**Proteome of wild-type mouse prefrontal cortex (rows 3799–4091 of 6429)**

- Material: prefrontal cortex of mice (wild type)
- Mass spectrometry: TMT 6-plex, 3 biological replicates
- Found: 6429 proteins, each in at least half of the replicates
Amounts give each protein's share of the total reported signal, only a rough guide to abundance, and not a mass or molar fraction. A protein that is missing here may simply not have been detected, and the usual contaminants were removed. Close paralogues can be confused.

| gene | description | share (ppm) |
| --- | --- | --- |
| Ephb6 | Ephrin type-B receptor 6 | 16 |
| Cyp51a1 | Lanosterol 14-alpha demethylase | 16 |
| Nemf | Ribosome quality control complex subunit NEMF | 16 |
| Serpina1b | Alpha-1-antitrypsin 1-2 | 16 |
| Hypk | Huntingtin-interacting protein K | 16 |
| Brox | BRO1 domain-containing protein BROX | 16 |
| Trip11 | Thyroid hormone receptor interactor 11 | 16 |
| Dnajc16 | DnaJ homolog subfamily C member 16 | 16 |
| Emb | Embigin | 16 |
| Nenf | Neudesin | 16 |
| Hdac11 | Histone deacetylase 11 | 16 |
| Arid1b | AT-rich interactive domain-containing protein 1B | 16 |
| Ube2e2/Ube2e3 | Ubiquitin-conjugating enzyme E2 E2 | 16 |
| Lmcd1 | LIM and cysteine-rich domains protein 1 | 16 |
| Atp13a1 | Endoplasmic reticulum transmembrane helix translocase | 15 |
| Tmem63b | Mechanosensitive cation channel TMEM63B | 15 |
| Wdr77 | Methylosome protein WDR77 | 15 |
| Ppp2r2c | Serine/threonine-protein phosphatase 2A 55 kDa regulatory subunit B gamma isoform | 15 |
| Mtco1 | Cytochrome c oxidase subunit 1 | 15 |
| Nlk | Serine/threonine-protein kinase NLK | 15 |
| Uqcc1 | Ubiquinol-cytochrome c reductase complex assembly factor 1 | 15 |
| Fam131b | Protein FAM131B | 15 |
| Aif1 | Allograft inflammatory factor 1 | 15 |
| Ppp1r10 | Serine/threonine-protein phosphatase 1 regulatory subunit 10 | 15 |
| Dcun1d1 | DCN1-like protein 1 | 15 |
| Pkn1 | Serine/threonine-protein kinase N1 | 15 |
| Dock1 | Dedicator of cytokinesis protein 1 | 15 |
| Plcb3 | 1-phosphatidylinositol 4,5-bisphosphate phosphodiesterase beta-3 | 15 |
| Lsm14b | Protein LSM14 homolog B | 15 |
| Lama4 | Laminin subunit alpha-4 | 15 |
| Pgap1 | GPI inositol-deacylase | 15 |
| Skic2 | Superkiller complex protein 2 | 15 |
| Fam107a | Actin-associated protein FAM107A | 15 |
| Snx32 | Sorting nexin-32 | 15 |
| Ddx21 | Nucleolar RNA helicase 2 | 15 |
| Myl4 | Myosin light chain 4 | 15 |
| Mvd | Diphosphomevalonate decarboxylase | 15 |
| Ferry3 | FERRY endosomal RAB5 effector complex subunit 3 | 15 |
| Dhdh | Trans-1,2-dihydrobenzene-1,2-diol dehydrogenase | 15 |
| Eefsec | Selenocysteine-specific elongation factor | 15 |
| Hmox1 | Heme oxygenase 1 | 15 |
| Tcp11l1 | T-complex protein 11-like protein 1 | 15 |
| Ttc3 | E3 ubiquitin-protein ligase TTC3 | 15 |
| Pacsin3 | Protein kinase C and casein kinase II substrate protein 3 | 15 |
| Spred1 | Sprouty-related, EVH1 domain-containing protein 1 | 15 |
| Tbl1xr1 | F-box-like/WD repeat-containing protein TBL1XR1 | 15 |
| Rbx1 | E3 ubiquitin-protein ligase RBX1 | 15 |
| Lama2 | Laminin subunit alpha-2 | 15 |
| Cck | Cholecystokinin | 15 |
| Ubxn4 | UBX domain-containing protein 4 | 15 |
| Rabgap1l | Rab GTPase-activating protein 1-like | 15 |
| Hace1 | E3 ubiquitin-protein ligase HACE1 | 15 |
| Rasgrp1 | RAS guanyl-releasing protein 1 | 15 |
| Cnot3 | CCR4-NOT transcription complex subunit 3 | 15 |
| Prex2 | Phosphatidylinositol 3,4,5-trisphosphate-dependent Rac exchanger 2 protein | 15 |
| Slirp | SRA stem-loop-interacting RNA-binding protein, mitochondrial | 15 |
| Ncbp2 | Nuclear cap-binding protein subunit 2 | 15 |
| Sipa1 | Signal-induced proliferation-associated protein 1 | 15 |
| H2bu2/H2bc26 | H2B.U histone 2 | 15 |
| Lrrc75a | Leucine-rich repeat-containing protein 75A | 15 |
| Fhit | Bis(5'-adenosyl)-triphosphatase | 15 |
| Vldlr | Very low-density lipoprotein receptor | 15 |
| Srp9 | Signal recognition particle 9 kDa protein | 15 |
| Mipep | Mitochondrial intermediate peptidase | 15 |
| Tiam1 | Rho guanine nucleotide exchange factor TIAM1 | 15 |
| Uckl1 | Uridine-cytidine kinase-like 1 | 15 |
| Kcnj4 | Inward rectifier potassium channel 4 | 15 |
| Chrm1 | Muscarinic acetylcholine receptor M1 | 15 |
| Med8 | Mediator of RNA polymerase II transcription subunit 8 | 15 |
| Polr2b | DNA-directed RNA polymerase II subunit RPB2 | 15 |
| Tubg1 | Tubulin gamma-1 chain | 15 |
| Rtn4rl2 | Reticulon-4 receptor-like 2 | 15 |
| Sidt1 | SID1 transmembrane family member 1 | 15 |
| Tesc | Calcineurin B homologous protein 3 | 15 |
| Vps41 | Vacuolar protein sorting-associated protein 41 homolog | 15 |
| Ccdc43 | Coiled-coil domain-containing protein 43 | 15 |
| Pqbp1 | Polyglutamine-binding protein 1 | 15 |
| Rbm22 | Pre-mRNA-splicing factor RBM22 | 15 |
| C1qtnf4 | Complement C1q tumor necrosis factor-related protein 4 | 15 |
| Jph1 | Junctophilin-1 | 15 |
| Mrpl40 | Large ribosomal subunit protein mL40 | 15 |
| Ubap2 | Ubiquitin-associated protein 2 | 15 |
| Trir | Telomerase RNA component interacting RNase | 15 |
| Acbd5 | Acyl-CoA-binding domain-containing protein 5 | 15 |
| Selenoo | Protein adenylyltransferase SelO, mitochondrial | 15 |
| Cnot2 | CCR4-NOT transcription complex subunit 2 | 15 |
| Slc23a2 | Solute carrier family 23 member 2 | 15 |
| Smarcb1 | SWI/SNF-related matrix-associated actin-dependent regulator of chromatin subfamily B member 1 | 15 |
| Atf2/Atf7 | Cyclic AMP-dependent transcription factor ATF-2 | 15 |
| Svip | Small VCP/p97-interacting protein | 15 |
| Ogfrl1 | Opioid growth factor receptor-like protein 1 | 15 |
| Entpd2 | Ectonucleoside triphosphate diphosphohydrolase 2 | 15 |
| Nkiras1 | NF-kappa-B inhibitor-interacting Ras-like protein 1 | 15 |
| Csdc2 | Cold shock domain-containing protein C2 | 14 |
| Mars2 | Methionine--tRNA ligase, mitochondrial | 14 |
| Gnpda1 | Glucosamine-6-phosphate deaminase 1 | 14 |
| Stambp | STAM-binding protein | 14 |
| Nlgn4l | Neuroligin 4-like | 14 |
| Stam2 | Signal transducing adapter molecule 2 | 14 |
| Tsc22d1 | TSC22 domain family protein 1 | 14 |
| Cmip | C-Maf-inducing protein | 14 |
| Borcs5 | BLOC-1-related complex subunit 5 | 14 |
| Arpp19 | cAMP-regulated phosphoprotein 19 | 14 |
| Papss1 | Bifunctional 3'-phosphoadenosine 5'-phosphosulfate synthase 1 | 14 |
| Arfip1 | Arfaptin-1 | 14 |
| Lgi2 | Leucine-rich repeat LGI family member 2 | 14 |
| Nek7 | Serine/threonine-protein kinase Nek7 | 14 |
| Tor1aip1 | Torsin-1A-interacting protein 1 | 14 |
| Pars2 | Probable proline--tRNA ligase, mitochondrial | 14 |
| Hmgn3 | High mobility group nucleosome-binding domain-containing protein 3 | 14 |
| Tubgcp3 | Gamma-tubulin complex component 3 | 14 |
| Lpp | Lipoma-preferred partner homolog | 14 |
| Kit | Mast/stem cell growth factor receptor Kit | 14 |
| Map4k4 | Mitogen-activated protein kinase kinase kinase kinase 4 | 14 |
| Ndufaf1 | Complex I intermediate-associated protein 30, mitochondrial | 14 |
| Znrd2 | Protein ZNRD2 | 14 |
| Rgs10 | Regulator of G-protein signaling 10 | 14 |
| Znf207 | BUB3-interacting and GLEBS motif-containing protein ZNF207 | 14 |
| Grid1 | Glutamate receptor ionotropic, delta-1 | 14 |
| Wrnip1 | ATPase WRNIP1 | 14 |
| Des | Desmin | 14 |
| Lrfn5 | Leucine-rich repeat and fibronectin type-III domain-containing protein 5 | 14 |
| Coq5 | 2-methoxy-6-polyprenyl-1,4-benzoquinol methylase, mitochondrial | 14 |
| Atp11b | Phospholipid-transporting ATPase IF | 14 |
| Sash1 | SAM and SH3 domain-containing protein 1 | 14 |
| Zyg11b | Protein zyg-11 homolog B | 14 |
| Ttyh3 | Protein tweety homolog 3 | 14 |
| Hdac1 | Histone deacetylase 1 | 14 |
| Gabrb1 | Gamma-aminobutyric acid receptor subunit beta-1 | 14 |
| Clec16a | Protein CLEC16A | 14 |
| Frmpd3 | FERM and PDZ domain containing 3 | 14 |
| Smg1 | Serine/threonine-protein kinase SMG1 | 14 |
| Adhfe1 | Hydroxyacid-oxoacid transhydrogenase, mitochondrial | 14 |
| Ergic3 | Endoplasmic reticulum-Golgi intermediate compartment protein 3 | 14 |
| Ilvbl | 2-hydroxyacyl-CoA lyase 2 | 14 |
| Zfand2b | AN1-type zinc finger protein 2B | 14 |
| Agps | Alkyldihydroxyacetonephosphate synthase, peroxisomal | 14 |
| Fut8 | Alpha-(1,6)-fucosyltransferase | 14 |
| Itga6 | Integrin alpha-6 | 14 |
| Fxn | Frataxin, mitochondrial | 14 |
| Pcdh19 | Protocadherin-19 | 14 |
| Cherp | Calcium homeostasis endoplasmic reticulum protein | 14 |
| Il1rap | Interleukin-1 receptor accessory protein | 14 |
| Slc25a42 | Mitochondrial coenzyme A transporter SLC25A42 | 14 |
| Ilkap | Integrin-linked kinase-associated serine/threonine phosphatase 2C | 14 |
| Sfr1 | Swi5-dependent recombination DNA repair protein 1 homolog | 14 |
| Kif1b | Kinesin-like protein KIF1B | 14 |
| Bnip1 | Vesicle transport protein SEC20 | 14 |
| Rtn4r | Reticulon-4 receptor | 14 |
| Cracd | Capping protein-inhibiting regulator of actin dynamics | 14 |
| Folh1 | Glutamate carboxypeptidase 2 | 14 |
| Srpra | Signal recognition particle receptor subunit alpha | 14 |
| Myo9a | Unconventional myosin-IXa | 14 |
| Mief1 | Mitochondrial dynamics protein MID51 | 14 |
| Mfge8 | Lactadherin | 14 |
| Commd5 | COMM domain-containing protein 5 | 14 |
| Snrk | SNF-related serine/threonine-protein kinase | 14 |
| Anapc1 | Anaphase-promoting complex subunit 1 | 14 |
| Dglucy | D-glutamate cyclase, mitochondrial | 14 |
| Kif1c | Kinesin-like protein KIF1C | 14 |
| Erlin1 | Erlin-1 | 14 |
| Irf2bpl | Probable E3 ubiquitin-protein ligase IRF2BPL | 14 |
| Zpr1 | Zinc finger protein ZPR1 | 14 |
| Snrpc | U1 small nuclear ribonucleoprotein C | 14 |
| Slc25a44 | Solute carrier family 25 member 44 | 14 |
| Sytl2 | Synaptotagmin-like protein 2 | 14 |
| Ppp1r16b | Protein phosphatase 1 regulatory inhibitor subunit 16B | 14 |
| Elavl2 | ELAV-like protein 2 | 14 |
| Spock1 | Testican-1 | 14 |
| Gramd4 | GRAM domain-containing protein 4 | 14 |
| Satb2 | DNA-binding protein SATB2 | 14 |
| Bud31 | Protein BUD31 homolog | 14 |
| Ubap1 | Ubiquitin-associated protein 1 | 14 |
| Sympk | Symplekin | 14 |
| Tmsb4x/Tmsb10 | Thymosin beta-4 | 14 |
| Carhsp1 | Calcium-regulated heat stable protein 1 | 14 |
| Gabra5 | Gamma-aminobutyric acid receptor subunit alpha-5 | 14 |
| Ogfod1 | Prolyl 3-hydroxylase OGFOD1 | 14 |
| Vps37b | Vacuolar protein sorting-associated protein 37B | 14 |
| Macrod1 | ADP-ribose glycohydrolase MACROD1 | 13 |
| Mvb12b | Multivesicular body subunit 12B | 13 |
| Hdhd5 | Haloacid dehalogenase-like hydrolase domain-containing 5 | 13 |
| Kcmf1 | E3 ubiquitin-protein ligase KCMF1 | 13 |
| Gar1 | H/ACA ribonucleoprotein complex subunit 1 | 13 |
| Ankib1 | Ankyrin repeat and IBR domain-containing protein 1 | 13 |
| Gatb | Glutamyl-tRNA(Gln) amidotransferase subunit B, mitochondrial | 13 |
| Gramd1b | Protein Aster-B | 13 |
| Tab1 | TGF-beta-activated kinase 1 and MAP3K7-binding protein 1 | 13 |
| Itgb2 | Integrin beta-2 | 13 |
| Rhot2 | Mitochondrial Rho GTPase 2 | 13 |
| Rell2 | RELT-like protein 2 | 13 |
| Ubr2 | E3 ubiquitin-protein ligase UBR2 | 13 |
| Isca2 | Iron-sulfur cluster assembly 2 homolog, mitochondrial | 13 |
| Larp6 | La-related protein 6 | 13 |
| Map2k7 | Dual specificity mitogen-activated protein kinase kinase 7 | 13 |
| Hdac5 | Histone deacetylase 5 | 13 |
| Nqo2 | Ribosyldihydronicotinamide dehydrogenase [quinone] | 13 |
| Rmdn1 | Regulator of microtubule dynamics protein 1 | 13 |
| Csnk1g1 | Casein kinase I isoform gamma-1 | 13 |
| Ctss | Cathepsin S | 13 |
| Elapor2 | Endosome/lysosome-associated apoptosis and autophagy regulator family member 2 | 13 |
| Nudt16 | U8 snoRNA-decapping enzyme | 13 |
| Mrpl10 | Large ribosomal subunit protein uL10m | 13 |
| Lhfpl4 | LHFPL tetraspan subfamily member 4 protein | 13 |
| Jpt1 | Jupiter microtubule associated homolog 1 | 13 |
| Prpf3 | U4/U6 small nuclear ribonucleoprotein Prp3 | 13 |
| Cd44 | CD44 antigen | 13 |
| Rab9b | Ras-related protein Rab-9B | 13 |
| Glb1 | Beta-galactosidase | 13 |
| Rbmx | RNA-binding motif protein, X chromosome | 13 |
| Isoc1 | Isochorismatase domain-containing protein 1 | 13 |
| Znf330 | Zinc finger protein 330 | 13 |
| Cpt1a | Carnitine O-palmitoyltransferase 1, liver isoform | 13 |
| Thoc5 | THO complex subunit 5 homolog | 13 |
| Tacc2 | Transforming acidic coiled-coil-containing protein 2 | 13 |
| Pik3cb | Phosphatidylinositol 4,5-bisphosphate 3-kinase catalytic subunit beta isoform | 13 |
| Lrrtm1 | Leucine-rich repeat transmembrane neuronal protein 1 | 13 |
| Serpini1 | Neuroserpin | 13 |
| Upf3b | UPF3 regulator of nonsense transcripts homolog B (yeast) | 13 |
| Nudcd2 | NudC domain-containing protein 2 | 13 |
| Thtpa | Thiamine-triphosphatase | 13 |
| Rmnd1 | Required for meiotic nuclear division protein 1 homolog | 13 |
| Rnf20 | E3 ubiquitin-protein ligase BRE1A | 13 |
| Arhgap33 | Rho GTPase-activating protein 33 | 13 |
| Cdc37l1 | Hsp90 co-chaperone Cdc37-like 1 | 13 |
| Kyat3 | Kynurenine--oxoglutarate transaminase 3 | 13 |
| Akap1 | A-kinase anchor protein 1, mitochondrial | 13 |
| Gba1 | Lysosomal acid glucosylceramidase | 13 |
| Rab9a | Ras-related protein Rab-9A | 13 |
| Crbn | Protein cereblon | 13 |
| Ttl | Tubulin--tyrosine ligase | 13 |
| Lemd3 | Inner nuclear membrane protein Man1 | 13 |
| Slc25a16 | Solute carrier family 25 member 16 | 13 |
| Abhd17b | Alpha/beta hydrolase domain-containing protein 17B | 13 |
| Apoc1 | Apolipoprotein C-I | 13 |
| Rabggtb | Geranylgeranyl transferase type-2 subunit beta | 13 |
| Lrrtm3 | Leucine-rich repeat transmembrane neuronal protein 3 | 13 |
| Lamtor2 | Ragulator complex protein LAMTOR2 | 13 |
| Safb2 | Scaffold attachment factor B2 | 13 |
| Sra1 | Steroid receptor RNA activator 1 | 13 |
| Cdh6 | Cadherin-6 | 13 |
| Ccdc9 | Coiled-coil domain-containing protein 9 | 13 |
| Cx3cl1 | Fractalkine | 13 |
| Mmp17 | Matrix metalloproteinase-17 | 13 |
| Eif2b1 | Translation initiation factor eIF2B subunit alpha | 13 |
| Stau1 | Double-stranded RNA-binding protein Staufen homolog 1 | 13 |
| Asic1 | Acid-sensing ion channel 1 | 13 |
| Dcakd | Dephospho-CoA kinase domain-containing protein | 13 |
| Scly | Selenocysteine lyase | 13 |
| Rcan1 | Calcipressin-1 | 13 |
| Lamtor5 | Ragulator complex protein LAMTOR5 | 13 |
| Bckdk | Branched-chain alpha-ketoacid dehydrogenase kinase | 13 |
| Enpep | Glutamyl aminopeptidase | 13 |
| Unc5c | Netrin receptor UNC5C | 13 |
| Gosr2 | Golgi SNAP receptor complex member 2 | 13 |
| Ndufv3 | NADH dehydrogenase [ubiquinone] flavoprotein 3, mitochondrial | 13 |
| Srpk1 | SRSF protein kinase 1 | 13 |
| Kif3c | Kinesin-like protein KIF3C | 13 |
| Tm9sf4 | Transmembrane 9 superfamily member 4 | 13 |
| Timm23 | Mitochondrial import inner membrane translocase subunit Tim23 | 13 |
| R3hdm2 | R3H domain-containing protein 2 | 13 |
| Erbb4 | Receptor tyrosine-protein kinase erbB-4 | 13 |
| Tbc1d22a | TBC1 domain family member 22A | 13 |
| Spryd4 | SPRY domain-containing protein 4 | 13 |
| Surf4 | Surfeit locus protein 4 | 13 |
| Wdr59 | GATOR2 complex protein WDR59 | 13 |
| Wdfy1 | WD repeat and FYVE domain-containing protein 1 | 13 |
| Nme3 | Nucleoside diphosphate kinase 3 | 13 |
| Lrrc8b | Volume-regulated anion channel subunit LRRC8B | 13 |
| Epg5 | Ectopic P granules protein 5 homolog | 13 |
| Nub1 | NEDD8 ultimate buster 1 | 13 |
| Gfus | GDP-L-fucose synthase | 12 |
| Mbd3 | Methyl-CpG-binding domain protein 3 | 12 |
| Commd7 | COMM domain-containing protein 7 | 12 |
| Arsa | Arylsulfatase A | 12 |
| Klc4 | Kinesin light chain 4 | 12 |
| Ppp2r5b | Serine/threonine-protein phosphatase 2A 56 kDa regulatory subunit beta isoform | 12 |
| Ppp1r16a | Protein phosphatase 1 regulatory subunit 16A | 12 |
| Ago1 | Protein argonaute-1 | 12 |
| Cdk16 | Cyclin-dependent kinase 16 | 12 |
| Ptprf | Receptor-type tyrosine-protein phosphatase F | 12 |
| Crybb1 | Beta-crystallin B1 | 12 |
| Pip4p1 | Type 1 phosphatidylinositol 4,5-bisphosphate 4-phosphatase | 12 |
| Thoc1 | THO complex subunit 1 | 12 |
| Dcp1a | mRNA-decapping enzyme 1A | 12 |
| Mrpl53 | Large ribosomal subunit protein mL53 | 12 |
| Cog7 | Conserved oligomeric Golgi complex subunit 7 | 12 |
| Sh3bp1 | SH3 domain-binding protein 1 | 12 |
| Rtkn | Rhotekin | 12 |
| Sypl1 | Synaptophysin-like protein 1 | 12 |
| Npc2 | NPC intracellular cholesterol transporter 2 | 12 |
| Rbm42 | RNA-binding protein 42 | 12 |
| Ralyl | RNA-binding Raly-like protein | 12 |